Srm Spermidine synthase, Rattus norvegicus [Q99MI5]

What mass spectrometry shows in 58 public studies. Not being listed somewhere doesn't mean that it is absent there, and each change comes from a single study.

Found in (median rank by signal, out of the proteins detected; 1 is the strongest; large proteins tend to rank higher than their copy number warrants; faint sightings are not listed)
• submandibular gland [no. 340 of 4700 (1 study)]
• prostate [no. 340 of 3900 (1 study)]
• RCS cells [no. 460 of 3400 (1 study)]
• cardiac fibroblasts [no. 450 of 2800 (1 study)]
• trigeminal ganglion [no. 650 of 4800 (1 study)]
• astrocytes [no. 640 of 3700 (1 study)]
• INS-1 cells [no. 790 of 5000 (1 study)]
• cerebellar white matter [no. 880 of 4900 (1 study)]
• lung [no. 1200 of 7600 (2 studies, 1200 to 1300)]
• NR8383 cells [no. 1100 of 6000 (1 study)]
• ovary [no. 710 of 2400 (1 study)]
• cerebral cortex [no. 1100 of 3900 (1 study)]
• cerebellum molecular layer [no. 1300 of 5100 (1 study)]
• cardiomyocytes [no. 1200 of 4200 (2 studies, 620 to 1800)]
• testis [no. 1300 of 4400 (2 studies, 940 to 1600)]
• cortical neurons [no. 1300 of 4700 (1 study)]
• cerebrospinal fluid [no. 640 of 990 (1 study)]
• medial amygdala [no. 1400 of 4500 (1 study)]
• INS-1E cells [no. 1100 of 2500 (1 study)]
• cardiomyocyte-neuron co-culture [no. 1100 of 2500 (1 study)]
• nucleus accumbens [no. 1800 of 5900 (2 studies, 1300 to 2300)]
• kidney [no. 1900 of 6200 (4 studies, 1700 to 3000)]
• liver [no. 1500 of 3600 (6 studies, 660 to 1900)]
• bone marrow mesenchymal stromal cells [no. 2200 of 7300 (1 study)]
• atrial cardiomyocytes [no. 1700 of 4400 (1 study)]
• brain [no. 1500 of 3300 (4 studies, 1300 to 2100)]
• cultured neuronal cells [no. 2100 of 6300 (1 study)]
• visual cortex [no. 1200 of 1900 (1 study)]
• hippocampus [no. 1900 of 4400 (9 studies, middle half 1600 to 2000)]
• frontal cortex [no. 2200 of 5800 (2 studies, 2000 to 2300)]
• primary hepatocytes [no. 1300 of 2200 (1 study)]
• heart left ventricle [no. 1800 of 3900 (1 study)]
• cochlea [no. 1400 of 2000 (1 study)]
• neurointermediate lobe of pituitary [no. 2600 of 7800 (1 study)]
• heart [no. 2200 of 4500 (4 studies, 1900 to 2300)]
• spinal cord [no. 2800 of 6700 (2 studies, 2100 to 3400)]
• neocortex [no. 2100 of 3300 (1 study)]
• left atrium [no. 2800 of 5600 (1 study)]
• right atrium [no. 2900 of 5700 (1 study)]
• left ventricle [no. 3100 of 5400 (1 study)]
• right ventricle [no. 3100 of 5300 (1 study)]
• glomerulus [no. 3500 of 6200 (1 study)]
• kidney tubules [no. 3800 of 5900 (1 study)]

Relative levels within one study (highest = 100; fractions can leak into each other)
• tumor cell spheroids 100, angiotumoroids 54, microvascular fragment spheroids 47

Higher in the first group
• pregnancy (day 18 of gestation) vs non-pregnant — liver of adult female Wistar rats — 1.9× (n=7)
• Tbx18 transduction vs GFP transduction — neonatal rat ventricular myocytes in culture — 1.4× (n=5)

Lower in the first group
• angiotumoroid (tumor cells plus microvascular fragments) vs tumor cell spheroid — angiotumoroids of primary rat breast tumor cells co-cultured with adipose-derived microvascular fragments in low-attachment culture vs spheroids of primary rat breast tumor cells grown in low-attachment culture — 1.8× (n=4)

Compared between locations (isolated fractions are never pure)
• defect callus with scaffold vs contralateral bone, diabetic rats, 21 days — femoral bone tissue of rats — 1.7× lower (n=4)
• kidney vs liver — Rattus norvegicus — 3.2× lower (n=3)
• testis vs liver — Rattus norvegicus — 1.5× lower (n=3)